NDUFA5, NADH dehydrogenase [ubiquinone] 1 alpha subcomplex subunit 5, Homo sapiens (entries 1 to 241 of 964)

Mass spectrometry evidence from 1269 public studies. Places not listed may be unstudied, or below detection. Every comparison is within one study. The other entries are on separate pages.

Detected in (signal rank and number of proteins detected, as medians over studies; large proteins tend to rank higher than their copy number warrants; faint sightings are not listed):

sensorimotor cortex	rank 130 of 3200 (1 study)
right ventricle myocardium	rank 130 of 2600 (1 study)
middle temporal gyrus	rank 170 of 3200 (1 study)
occipital artery	rank 200 of 4200 (1 study)
right atrial appendage	rank 220 of 3900 (1 study)
jejunal enterocytes	rank 280 of 6200 (1 study)
left ventricle myocardium	rank 180 of 2700 (3 studies, 97 to 770)
temporal artery	rank 240 of 4200 (1 study)
left ventricle	rank 260 of 5000 (5 studies, 160 to 310)
interventricular septum	rank 300 of 5400 (1 study)
left atrium	rank 350 of 5300 (1 study)
soleus muscle	rank 340 of 4700 (2 studies, 260 to 410)
myocardium	rank 270 of 2800 (1 study)
SK-N-BE(2)-C cells	rank 350 of 4700 (1 study)
germinal vesicle oocytes	rank 400 of 6000 (1 study)
heart left ventricle	rank 290 of 3100 (5 studies, 140 to 1300)
temporal lobe	rank 340 of 3800 (1 study)
prostate tumor orthograft (Homo sapiens with Mus musculus)	rank 300 of 3000 (1 study)
parietal cortex	rank 340 of 3700 (1 study)
NBL-S cells	rank 360 of 3900 (1 study)
right atrium	rank 480 of 5200 (2 studies, 290 to 670)
hepatocyte-like cells	rank 390 of 3300 (1 study)
muscle-tendon tissue	rank 380 of 3000 (1 study)
skeletal muscle fibers	rank 320 of 2200 (7 studies, 130 to 450)
amniotic fluid cells	rank 370 of 2700 (1 study)
heart	rank 350 of 2400 (6 studies, 130 to 860)
VL-17A cells	rank 560 of 6100 (1 study)
neural retina	rank 210 of 810 (1 study)
mobilized peripheral blood CD34+ cells	rank 670 of 8300 (1 study)
adrenal medulla	rank 360 of 2400 (1 study)
occipital cortex	rank 470 of 3800 (1 study)
iPSC-derived dopaminergic neurons	rank 710 of 8800 (1 study)
2-cell embryo	rank 600 of 6100 (1 study)
dentate gyrus	rank 540 of 4900 (1 study)
prostate cancer organoids	rank 660 of 7100 (1 study)
leukemic stem/progenitor cells	rank 700 of 7800 (1 study)
jejunal mucosa	rank 640 of 6400 (1 study)
NLF cells	rank 480 of 3600 (1 study)
cardiac organoids	rank 610 of 5200 (2 studies, 480 to 730)
type 1 skeletal muscle fibers	rank 370 of 1900 (1 study)
skeletal muscle	rank 390 of 2100 (16 studies, middle half 340 to 470)
substantia nigra	rank 590 of 4800 (3 studies, 430 to 2000)
bile duct	rank 590 of 4600 (1 study)
HMEC-1 cells	rank 500 of 3300 (1 study)
type 2 skeletal muscle fibers	rank 380 of 1900 (1 study)
high-grade glioma	rank 600 of 4600 (1 study)
LP-1 cells	rank 820 of 8100 (1 study)
telencephalic organoids	rank 700 of 5900 (1 study)
neurons	rank 690 of 5800 (1 study)
peripheral blood mononuclear cells	rank 730 of 6300 (3 studies, 420 to 4200)
OPM-2 cells	rank 830 of 8100 (1 study)
motor cortex	rank 510 of 3000 (1 study)
induced hepatocytes	rank 720 of 5900 (1 study)
OV231 cells	rank 800 of 7200 (1 study)
MEG-01 cells	rank 810 of 7300 (2 studies, 410 to 1200)
MOLM-13 cells	rank 670 of 4800 (4 studies, 360 to 1200)
MD55A3 cells	rank 850 of 7700 (1 study)
HEK293T cells (Homo sapiens with Severe acute respiratory syndrome coronavirus 2)	rank 710 of 5200 (1 study)
teratoma	rank 570 of 3400 (1 study)
kidney tubulointerstitium	rank 820 of 6800 (1 study)
A375R cells	rank 760 of 5600 (1 study)
cardiac microtissue	rank 580 of 3300 (1 study)
amygdala	rank 420 of 1700 (1 study)
hepatic progenitor cells	rank 590 of 3400 (1 study)
OVCAR-3 cells	rank 880 of 7300 (3 studies, 850 to 1100)
KYSE-270 cells	rank 930 of 8300 (1 study)
cerebellar cortex	rank 410 of 1500 (1 study)
KMS-34 cells	rank 730 of 4700 (1 study)
AMO-1 cells	rank 680 of 3900 (2 studies, 510 to 850)
double-positive cells	rank 830 of 5800 (1 study)
aortic smooth muscle cells	rank 790 of 5300 (1 study)
NCI-H660 cells	rank 1100 of 9500 (1 study)
QH cells	rank 660 of 3500 (1 study)
alveolar type 2 epithelial cells	rank 570 of 2600 (1 study)
TT cells	rank 1000 of 8100 (1 study)
blastocyst	rank 860 of 5800 (1 study)
RPMI-8226 cells	rank 900 of 6200 (2 studies, 810 to 990)
Flp-In 293 cells	rank 1000 of 7700 (1 study)
PEO1 cells	rank 910 of 6300 (1 study)
temporal cortex	rank 800 of 4800 (2 studies, 310 to 1300)
CD4+ T cells	rank 1000 of 7700 (3 studies, 640 to 1400)
iPSC-derived midbrain dopaminergic neurons	rank 960 of 6800 (2 studies, 920 to 1000)
skin organoid epidermis	rank 980 of 7100 (1 study)
HEK293 Flp-In cells	rank 1100 of 8400 (1 study)
intestinal epithelial cell monolayers	rank 870 of 5500 (1 study)
cholangiocytes	rank 1000 of 7500 (1 study)
iPSC-derived cardiac cells	rank 980 of 6800 (1 study)
CuFi-5 cells	rank 720 of 3700 (1 study)
SU-DIPGXIII cells	rank 610 of 2600 (1 study)
paraganglioma	rank 700 of 3500 (1 study)
adrenal gland	rank 950 of 6300 (3 studies, 930 to 2300)
iPSC-derived cardiomyocytes	rank 930 of 6000 (7 studies, 83 to 1500)
SK-BR-3 cells	rank 900 of 5600 (3 studies, 640 to 2600)
prefrontal cortex	rank 850 of 5000 (2 studies, 460 to 1200)
SK-MEL-239 cells	rank 830 of 4700 (1 study)
HUVEC-CS cells	rank 940 of 5900 (1 study)
H226 cells	rank 680 of 3100 (1 study)
BT40 cells	rank 840 of 4600 (1 study)
MM.1S cells	rank 940 of 5600 (8 studies, middle half 760 to 1100)
Merkel cell carcinoma xenograft tumor (Homo sapiens with Mus musculus)	rank 1300 of 11000 (1 study)
HepAD38 cells	rank 840 of 4400 (1 study)
RD cells	rank 1100 of 7700 (2 studies, 710 to 1500)
colorectal cancer organoids	rank 1000 of 6200 (3 studies, 690 to 1400)
kidney cortex	rank 880 of 4600 (2 studies, 570 to 1200)
colon goblet cells	rank 1100 of 6800 (1 study)
HMC3 cells	rank 1200 of 8100 (2 studies, 1100 to 1300)
jejunal enteroids	rank 1100 of 6700 (1 study)
hippocampus	rank 840 of 4100 (3 studies, 600 to 910)
H1299 cells	rank 1100 of 7300 (3 studies, 840 to 1200)
Huh7 xenograft tumor (Homo sapiens with Mus musculus)	rank 870 of 4400 (1 study)
cerebral cortex	rank 980 of 5500 (5 studies, 500 to 4100)
organotypic epidermis	rank 1100 of 6700 (1 study)
lung microvascular endothelial cells	rank 910 of 4600 (1 study)
microglia	rank 1100 of 7200 (1 study)
Huh7 cells (Homo sapiens with Poliovirus)	rank 570 of 1800 (1 study)
kidney	rank 740 of 3000 (7 studies, 320 to 1300)
KM12 cells	rank 1100 of 6700 (1 study)
hippocampal graft (Homo sapiens with Mus musculus)	rank 1200 of 7600 (1 study)
786-O cells	rank 640 of 2200 (1 study)
frontal cortex	rank 810 of 3500 (6 studies, 360 to 1100)
HCC1937 cells	rank 880 of 4100 (1 study)
duodenum	rank 500 of 1300 (2 studies, 380 to 630)
memory T cells	rank 1000 of 5500 (1 study)
colon mucosa	rank 850 of 3700 (4 studies, 610 to 1200)
NUGC-4 cells	rank 670 of 2300 (1 study)
sperm	rank 890 of 4000 (5 studies, 520 to 1200)
intervertebral disc (Homo sapiens with Mycobacterium tuberculosis)	rank 530 of 1400 (1 study)
cerebellum	rank 870 of 3700 (5 studies, 560 to 1500)
COR-L24 cells	rank 1300 of 8500 (1 study)
Huh7 cells (Homo sapiens with Dengue virus)	rank 610 of 1800 (1 study)
BT12 cells	rank 690 of 2400 (1 study)
peripheral blood leukocytes	rank 920 of 4100 (1 study)
endothelial colony forming cells	rank 1300 of 8300 (1 study)
HEK293T cells	rank 1100 of 5400 (39 studies, middle half 790 to 1500)
Flp-In T-REx 293 cells	rank 1300 of 8300 (1 study)
Purkinje cells	rank 840 of 3400 (1 study)
EBC-1 cells	rank 1000 of 5000 (2 studies, 810 to 1200)
primary hepatocytes	rank 1000 of 4900 (3 studies, 680 to 1500)
OCI-AML2 cells	rank 1100 of 5200 (2 studies, 800 to 1300)
retina	rank 940 of 4100 (2 studies, 700 to 1200)
A2780 cells	rank 1100 of 6100 (4 studies, 330 to 2100)
peripheral blood AML blasts	rank 1100 of 5500 (1 study)
HepaRG cells	rank 690 of 2200 (3 studies, 550 to 1100)
MDA-MB-436 cells	rank 600 of 1600 (1 study)
NT2 cells	rank 1200 of 6100 (2 studies, 930 to 1400)
Ewing sarcoma xenograft tumors (Homo sapiens with Mus musculus)	rank 1100 of 5600 (1 study)
OCI-AML5 cells	rank 1100 of 5900 (1 study)
medulla oblongata	rank 810 of 2900 (1 study)
CD4+ CAR-T cells	rank 1100 of 5100 (1 study)
colon cancer cells	rank 1200 of 6100 (1 study)
epidermal keratinocytes	rank 540 of 1300 (1 study)
MNT-1 cells	rank 1100 of 5800 (2 studies, 730 to 1600)
neural progenitor cells	rank 1200 of 5700 (5 studies, 820 to 1900)
esophagus	rank 1000 of 4600 (4 studies, 960 to 2100)
naive T cells	rank 1100 of 5400 (1 study)
differentiated neural progenitor cells	rank 1200 of 5900 (1 study)
MKN45 cells	rank 760 of 2400 (1 study)
Caki-1 cells	rank 890 of 3400 (1 study)
dermis	rank 440 of 810 (1 study)
appendix	rank 700 of 2000 (1 study)
SUP-T1 cells	rank 810 of 2700 (2 studies, 430 to 1200)
LNCaP cells	rank 1200 of 6000 (7 studies, 170 to 1800)
neutrophils	rank 960 of 3800 (2 studies, 870 to 1100)
granulosa cells	rank 990 of 4000 (4 studies, 450 to 1900)
synovial fibroblasts	rank 1000 of 4100 (2 studies, 730 to 1300)
451Lu cells	rank 990 of 4000 (1 study)
H441 cells	rank 1400 of 7600 (3 studies, 1300 to 2600)
SK-N-SH cells	rank 910 of 3300 (1 study)
pancreas	rank 1000 of 4400 (4 studies, 970 to 1600)
Huh7 cells	rank 1300 of 7000 (12 studies, middle half 740 to 2100)
proximal tubular epithelial cells	rank 1300 of 6400 (1 study)
pancreatic cancer cells	rank 1300 of 6300 (3 studies, 780 to 2100)
ECRF24 cells	rank 920 of 3300 (1 study)
HaCaT cells	rank 1000 of 3900 (7 studies, 390 to 3900)
adipose-derived stem cells	rank 890 of 3100 (1 study)
meninges	rank 790 of 2400 (1 study)
Caki-2 cells	rank 920 of 3300 (1 study)
MV4-11 cells	rank 1300 of 6300 (6 studies, 460 to 2800)
colon	rank 1100 of 4300 (7 studies, 370 to 2200)
H4 cells	rank 1200 of 5100 (1 study)
AC16 cells	rank 1300 of 6500 (2 studies, 1000 to 1600)
dorsolateral prefrontal cortex	rank 860 of 2800 (1 study)
BeWo b30 cells	rank 1000 of 4000 (1 study)
hepatocytes	rank 960 of 3500 (7 studies, 680 to 1200)
PeTa cells	rank 990 of 3700 (1 study)
gingival epithelial cells	rank 550 of 1100 (1 study)
chronic lymphocytic leukemia cells	rank 1000 of 3800 (3 studies, 640 to 1200)
IMR-32 cells	rank 920 of 3200 (1 study)
HepG2 cells	rank 1300 of 6000 (20 studies, middle half 740 to 1600)
coronary artery	rank 490 of 880 (1 study)
internal thoracic artery endothelial cells	rank 900 of 3000 (1 study)
143B cells	rank 1100 of 4500 (1 study)
HT-29 cells	rank 1400 of 7100 (6 studies, 300 to 3800)
H1975 cells	rank 910 of 3000 (1 study)
liver metastasis	rank 1400 of 7000 (1 study)
LUHMES cells	rank 1100 of 4700 (2 studies, 930 to 1400)
SW480 cells	rank 1400 of 6900 (7 studies, 1100 to 2900)
T-REx-293 cells	rank 1400 of 7100 (2 studies, 880 to 1900)
SU.86.86 cells	rank 1500 of 7900 (1 study)
HEK293 cells	rank 1300 of 6000 (46 studies, middle half 850 to 1700)
T24 cells	rank 1300 of 6400 (2 studies, 1300 to 1400)
MDA-MB-415 cells	rank 1100 of 4000 (1 study)
SIG-M5 cells	rank 1300 of 5800 (1 study)
ileum	rank 1000 of 3500 (1 study)
placental villi (Homo sapiens with Zika virus)	rank 960 of 3200 (1 study)
ChiPS4 cells	rank 1100 of 3900 (1 study)
anus	rank 860 of 2600 (1 study)
ACHN cells	rank 1000 of 3400 (1 study)
HSC-6 cells	rank 970 of 3200 (1 study)
brain	rank 1200 of 4700 (5 studies, 410 to 1700)
urinary bladder	rank 1200 of 4600 (1 study)
A549-ACE2 cells	rank 1300 of 5700 (3 studies, 1200 to 2800)
gastric cancer cell lines	rank 1500 of 7500 (1 study)
thymus	rank 960 of 3100 (1 study)
IMR-90 cells	rank 1500 of 7500 (1 study)
A549-ACE2 cells (Homo sapiens with Severe acute respiratory syndrome coronavirus 2)	rank 1300 of 5700 (3 studies, 1200 to 3000)
DLD-1 cells	rank 1300 of 5600 (6 studies, 760 to 2700)
BE(2)-C cells	rank 1300 of 5400 (2 studies, 850 to 1800)
aortic endothelial cells	rank 1600 of 8600 (1 study)
pancreatic duct-like organoids	rank 1300 of 5200 (2 studies, 1200 to 1300)
iris	rank 930 of 2800 (1 study)
pheochromocytoma cells	rank 1100 of 3600 (1 study)
MCF7-TR cells	rank 1000 of 3100 (1 study)
Kasumi-1 cells	rank 1300 of 5200 (2 studies, 680 to 1900)
SeAx cells	rank 1000 of 3500 (1 study)
iPSC-derived macrophages	rank 1300 of 5300 (3 studies, 750 to 2100)
OSU-CLL cells	rank 520 of 840 (1 study)
peripheral blood leukemia cells	rank 1300 of 5600 (3 studies, 1100 to 1600)
Ewing sarcoma cells	rank 1500 of 7300 (1 study)
A549-ACE2 cells (Homo sapiens with Severe acute respiratory syndrome-related coronavirus)	rank 1400 of 5700 (1 study)
GAMG cells	rank 1500 of 7000 (2 studies, 900 to 2100)
K562 cells	rank 1400 of 6000 (20 studies, middle half 1100 to 2500)
cultured adipocytes	rank 1400 of 6000 (1 study)
HCT116 cells	rank 1300 of 5300 (31 studies, middle half 1000 to 2000)
OMM2.5 cells	rank 1100 of 3400 (1 study)
SK-MEL-28 cells	rank 1500 of 7000 (2 studies, 1100 to 2000)
pancreatic cancer cell lines	rank 1100 of 3500 (1 study)
prostate tumor xenograft	rank 700 of 1500 (1 study)
brown adipocytes	rank 1000 of 3100 (1 study)
epithelial cells	rank 970 of 2900 (1 study)
tonsil	rank 1100 of 3600 (2 studies, 1000 to 1200)